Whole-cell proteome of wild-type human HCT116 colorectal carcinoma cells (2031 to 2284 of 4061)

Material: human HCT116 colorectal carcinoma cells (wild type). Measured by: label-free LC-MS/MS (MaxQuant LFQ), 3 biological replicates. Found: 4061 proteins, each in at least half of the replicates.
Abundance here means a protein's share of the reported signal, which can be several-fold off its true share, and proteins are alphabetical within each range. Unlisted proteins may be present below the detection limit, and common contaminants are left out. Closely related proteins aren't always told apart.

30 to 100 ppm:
gene	name
ABCB7	Iron-sulfur clusters transporter ABCB7, mitochondrial
ABCC1	Multidrug resistance-associated protein 1
ACADS	Short-chain specific acyl-CoA dehydrogenase, mitochondrial
ADD1	Alpha-adducin
ADIRF	Adipogenesis regulatory factor
ADPGK	ADP-dependent glucokinase
AGL	Glycogen debranching enzyme
ALDH6A1	Methylmalonate-semialdehyde/malonate-semialdehyde dehydrogenase [acylating], mitochondrial
ALDH9A1	4-trimethylaminobutyraldehyde dehydrogenase
ALG5	Dolichyl-phosphate beta-glucosyltransferase
ANAPC1	Anaphase-promoting complex subunit 1
ARFIP1	Arfaptin-1
ARHGAP17	Rho GTPase-activating protein 17
ARL1	ADP-ribosylation factor-like protein 1
ARPC1A	Actin-related protein 2/3 complex subunit 1A
ARPC5	Actin-related protein 2/3 complex subunit 5
ATAD1	Outer mitochondrial transmembrane helix translocase
ATP2B1	Plasma membrane calcium-transporting ATPase 1
ATP6V1H	V-type proton ATPase subunit H
ATXN10	Ataxin-10
BAG3	BAG family molecular chaperone regulator 3
BAZ1A	Bromodomain adjacent to zinc finger domain protein 1A
BCAP31	B-cell receptor-associated protein 31
BCL2L13	Bcl-2-like protein 13
BCS1L	Mitochondrial chaperone BCS1
BOLA2	BolA-like protein 2
BRD2	Bromodomain-containing protein 2
BRI3BP	BRI3-binding protein
BROX	BRO1 domain-containing protein BROX
BUB3	Mitotic checkpoint protein BUB3
BYSL	Bystin
BZW2	eIF5-mimic protein 1
C8orf82	UPF0598 protein C8orf82
CA2	Carbonic anhydrase 2
CARS1	Cysteine--tRNA ligase, cytoplasmic
CCDC51	Mitochondrial potassium channel
CCNK	Cyclin-K
CD2AP	CD2-associated protein
CDC27	Cell division cycle protein 27 homolog
CDC40	Pre-mRNA-processing factor 17
CDYL	Chromodomain Y-like protein
CENPV	Centromere protein V
CERS2	Ceramide synthase 2
CERT1	Ceramide transfer protein
CHP1	Calcineurin B homologous protein 1
CHPF	Chondroitin sulfate synthase 2
CLPTM1L	Lipid scramblase CLPTM1L
CNOT1	CCR4-NOT transcription complex subunit 1
COG3	Conserved oligomeric Golgi complex subunit 3
COIL	Coilin
COX5B	Cytochrome c oxidase subunit 5B, mitochondrial
CPS1	Carbamoyl-phosphate synthase [ammonia], mitochondrial
CPSF1	Cleavage and polyadenylation specificity factor subunit 1
CPSF4	Cleavage and polyadenylation specificity factor subunit 4
CRNKL1	Crooked neck-like protein 1
CRYZL1	Quinone oxidoreductase-like protein 1
CSNK1A1/CSNK1A1L	Casein kinase I isoform alpha
CSTF2T	Cleavage stimulation factor subunit 2 tau variant
CTNNA2	Catenin alpha-2
CTNNBL1	Beta-catenin-like protein 1
CTSC	Dipeptidyl peptidase 1
CZIB	CXXC motif containing zinc binding protein
DCAF1	DDB1- and CUL4-associated factor 1
DCUN1D1	DCN1-like protein 1
DDR1	Epithelial discoidin domain-containing receptor 1
DDX27	Probable ATP-dependent RNA helicase DDX27
DFFA	DNA fragmentation factor subunit alpha
DHX16	Pre-mRNA-splicing factor ATP-dependent RNA helicase DHX16
DHX29	ATP-dependent RNA helicase DHX29
DHX37	Probable ATP-dependent RNA helicase DHX37
DIS3	Exosome complex exonuclease RRP44
DNAJC13	DnaJ homolog subfamily C member 13
DNAJC2	DnaJ homolog subfamily C member 2
DNMT1	DNA (cytosine-5)-methyltransferase 1
DPP7	Dipeptidyl peptidase 2
DPYSL3	Dihydropyrimidinase-related protein 3
DYNC1LI1	Cytoplasmic dynein 1 light intermediate chain 1
DYNC1LI2	Cytoplasmic dynein 1 light intermediate chain 2
EARS2	Nondiscriminating glutamyl-tRNA synthetase EARS2, mitochondrial
ECHDC1	Ethylmalonyl-CoA decarboxylase
ELP3	Elongator complex protein 3
EPB41L1	Band 4.1-like protein 1
ERBB2	Receptor tyrosine-protein kinase erbB-2
ERBIN	Erbin
ERCC2	General transcription and DNA repair factor IIH helicase subunit XPD
ERGIC1	Endoplasmic reticulum-Golgi intermediate compartment protein 1
EVPL	Envoplakin
EXOSC10	Exosome complex component 10
EXOSC2	Exosome complex component RRP4
EXOSC7	Exosome complex component RRP42
FARP1	FERM, ARHGEF and pleckstrin domain-containing protein 1
FECH	Ferrochelatase, mitochondrial
FKBP9	Peptidyl-prolyl cis-trans isomerase FKBP9
FLII	Protein flightless-1 homolog
FNTA	Protein farnesyltransferase/geranylgeranyltransferase type-1 subunit alpha
GAPVD1	GTPase-activating protein and VPS9 domain-containing protein 1
GGA2	ADP-ribosylation factor-binding protein GGA2
GLUL	Glutamine synthetase
GPD1L	Glycerol-3-phosphate dehydrogenase 1-like protein
GPKOW	G-patch domain and KOW motifs-containing protein
GTF2E2	Transcription initiation factor IIE subunit beta
GTF3C5	General transcription factor 3C polypeptide 5
HECTD1	E3 ubiquitin-protein ligase HECTD1
HIBCH	3-hydroxyisobutyryl-CoA hydrolase, mitochondrial
HK1	Hexokinase-1
HSD17B11	Estradiol 17-beta-dehydrogenase 11
HSPA14	Heat shock 70 kDa protein 14
HSPA4L	Heat shock 70 kDa protein 4L
IMPDH1	Inosine-5'-monophosphate dehydrogenase 1
ISG15	Ubiquitin-like protein ISG15
KDM3B	Lysine-specific demethylase 3B
KIFBP	KIF-binding protein
KITLG	Kit ligand
KPNA6/KPNA5	Importin subunit alpha-7
LAMTOR3	Ragulator complex protein LAMTOR3
LARP4B	La-related protein 4B
LEO1	RNA polymerase-associated protein LEO1
LPP	Lipoma-preferred partner
LRRC1	Leucine-rich repeat-containing protein 1
LSG1	Large subunit GTPase 1 homolog
LSM1	U6 snRNA-associated Sm-like protein LSm1
LYPLA1	Acyl-protein thioesterase 1
MALSU1	Mitochondrial assembly of ribosomal large subunit protein 1
MAP1S	Microtubule-associated protein 1S
MARCKSL1	MARCKS-related protein
MCU	Calcium uniporter protein, mitochondrial
MGST1	Microsomal glutathione S-transferase 1
MPP7	MAGUK p55 subfamily member 7
MRPL10	Large ribosomal subunit protein uL10m
MRPL32	Large ribosomal subunit protein bL32m
MRPL38	Large ribosomal subunit protein mL38
MRPS23	Small ribosomal subunit protein mS23
MRPS7	Small ribosomal subunit protein uS7m
MSH6	DNA mismatch repair protein Msh6
MT-ND5	NADH-ubiquinone oxidoreductase chain 5
MTX1	Metaxin-1
NAA25	N-alpha-acetyltransferase 25, NatB auxiliary subunit
NCAPD2	Condensin complex subunit 1
NCSTN	Nicastrin
NDUFB5	NADH dehydrogenase [ubiquinone] 1 beta subcomplex subunit 5, mitochondrial
NDUFS8	NADH dehydrogenase [ubiquinone] iron-sulfur protein 8, mitochondrial
NFKB2	Nuclear factor NF-kappa-B p100 subunit
NHERF1	Na(+)/H(+) exchange regulatory cofactor NHE-RF1
NLE1	Notchless protein homolog 1
NOL7	U3 small nucleolar RNA-associated protein NOL7
NT5DC3	5'-nucleotidase domain-containing protein 3
NUDCD1	NudC domain-containing protein 1
NUDT19	Acyl-coenzyme A diphosphatase NUDT19
NUFIP2	FMR1-interacting protein NUFIP2
NUP58	Nucleoporin p58/p45
OGFOD1	Prolyl 3-hydroxylase OGFOD1
OGT	UDP-N-acetylglucosamine--peptide N-acetylglucosaminyltransferase 110 kDa subunit
OS9	Protein OS-9
PAF1	RNA polymerase II-associated factor 1 homolog
PBDC1	Protein PBDC1
PBRM1	Protein polybromo-1
PBXIP1	Pre-B-cell leukemia transcription factor-interacting protein 1
PDAP1	28 kDa heat- and acid-stable phosphoprotein
PDCD2L	Programmed cell death protein 2-like
PEF1	Peflin
PFDN6	Prefoldin subunit 6
PFKM	ATP-dependent 6-phosphofructokinase, muscle type
PGAM5	Serine/threonine-protein phosphatase PGAM5, mitochondrial
PGP	Glycerol-3-phosphate phosphatase
PHC3	Polyhomeotic-like protein 3
PLS1	Plastin-1
PNO1	RNA-binding protein PNO1
PNPO	Pyridoxine-5'-phosphate oxidase
POLR2I	DNA-directed RNA polymerase II subunit RPB9
POMK	Protein O-mannose kinase
PPAN	Suppressor of SWI4 1 homolog
PPAT	Amidophosphoribosyltransferase
PPIL4	Peptidyl-prolyl cis-trans isomerase-like 4
PPP1R9B	Neurabin-2
PPP2R1B	Serine/threonine-protein phosphatase 2A 65 kDa regulatory subunit A beta isoform
PPP4R3A	Serine/threonine-protein phosphatase 4 regulatory subunit 3A
PRCC	Proline-rich protein PRCC
PRPF38B	Pre-mRNA-splicing factor 38B
PRPS2	Ribose-phosphate pyrophosphokinase 2
PRPSAP2	Phosphoribosyl pyrophosphate synthase-associated protein 2
PSMF1	Proteasome inhibitor PI31 subunit
PTPN2	Tyrosine-protein phosphatase non-receptor type 2
RAB5B	Ras-related protein Rab-5B
RALB	Ras-related protein Ral-B
RANBP9	Ran-binding protein 9
RAP2B	Ras-related protein Rap-2b
RBBP5	Retinoblastoma-binding protein 5
RBBP6	E3 ubiquitin-protein ligase RBBP6
RBM14	RNA-binding protein 14
RBM5	RNA-binding protein 5
RCC2	Protein RCC2
RDH13	Retinol dehydrogenase 13
RFC1	Replication factor C subunit 1
RIDA	2-iminobutanoate/2-iminopropanoate deaminase
RIF1	Telomere-associated protein RIF1
RNF2	E3 ubiquitin-protein ligase RING2
RNF40	E3 ubiquitin-protein ligase BRE1B
ROCK2	Rho-associated protein kinase 2
RPAP3	RNA polymerase II-associated protein 3
RPRD1A	Regulation of nuclear pre-mRNA domain-containing protein 1A
RPRD2	Regulation of nuclear pre-mRNA domain-containing protein 2
RPS6KA1	Ribosomal protein S6 kinase alpha-1
SAMHD1	Deoxynucleoside triphosphate triphosphohydrolase SAMHD1
SAP30BP	SAP30-binding protein
SARS2	Serine--tRNA ligase, mitochondrial
SDHC	Succinate dehydrogenase cytochrome b560 subunit, mitochondrial
SEC24A	Protein transport protein Sec24A
SEPTIN10	Septin-10
SERPINB6	Serpin B6
SLC35A4	SLC35A4 upstream open reading frame protein
SMARCB1	SWI/SNF-related matrix-associated actin-dependent regulator of chromatin subfamily B member 1
SMARCC2	SWI/SNF complex subunit SMARCC2
SMC4	Structural maintenance of chromosomes protein 4
SMPDL3B	Acid sphingomyelinase-like phosphodiesterase 3b
SNX5	Sorting nexin-5
SPAG9	C-Jun-amino-terminal kinase-interacting protein 4
SQLE	Squalene monooxygenase
SQSTM1	Sequestosome-1
SRP19	Signal recognition particle 19 kDa protein
ST14	Suppressor of tumorigenicity 14 protein
STXBP2	Syntaxin-binding protein 2
SUCLA2	Succinate--CoA ligase [ADP-forming] subunit beta, mitochondrial
SUOX	Sulfite oxidase, mitochondrial
SWAP70	Switch-associated protein 70
SYNJ2BP	Synaptojanin-2-binding protein
SYT1	Synaptotagmin-1
TBL2	Transducin beta-like protein 2
TERF2	Telomeric repeat-binding factor 2
TERF2IP	Telomeric repeat-binding factor 2-interacting protein 1
TFB2M	Dimethyladenosine transferase 2, mitochondrial
TFIP11	Tuftelin-interacting protein 11
TIMM8A	Mitochondrial import inner membrane translocase subunit Tim8 A
TMEM126A	Transmembrane protein 126A
TMEM87A	Transmembrane protein 87A
TNKS1BP1	182 kDa tankyrase-1-binding protein
TOP2B	DNA topoisomerase 2-beta
TPP2	Tripeptidyl-peptidase 2
TRIM47	E3 ubiquitin-protein ligase TRIM47
TRRAP	Transformation/transcription domain-associated protein
TTC1	Tetratricopeptide repeat protein 1
TWF1	Twinfilin-1
UBE2M	NEDD8-conjugating enzyme Ubc12
UBE2Z	Ubiquitin-conjugating enzyme E2 Z
UBE4A	Ubiquitin conjugation factor E4 A
UFD1	Ubiquitin recognition factor in ER-associated degradation protein 1
UQCRQ	Cytochrome b-c1 complex subunit 8
USP15	Ubiquitin carboxyl-terminal hydrolase 15
WASHC2A/WASHC2C	WASH complex subunit 2A
WDR33	pre-mRNA 3' end processing protein WDR33
WTAP	Pre-mRNA-splicing regulator WTAP
XAB2	Pre-mRNA-splicing factor SYF1
ZBTB7A	Zinc finger and BTB domain-containing protein 7A
ZC3H15	Zinc finger CCCH domain-containing protein 15
ZC3H4	Zinc finger CCCH domain-containing protein 4